Title: NOP56 – Nucleolar protein 56 in Equus caballus

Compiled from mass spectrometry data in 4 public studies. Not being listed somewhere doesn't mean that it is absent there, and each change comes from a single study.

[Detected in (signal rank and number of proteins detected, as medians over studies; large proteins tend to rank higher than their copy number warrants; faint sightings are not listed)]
endometrium: no. 710 of 2000 (1 study)
myofibroblasts: no. 1400 of 3200 (1 study)
articular cartilage: no. 1700 of 3000 (1 study)
superficial digital flexor tendon: no. 2500 of 4600 (1 study)
common digital extensor tendon: no. 2700 of 3800 (1 study)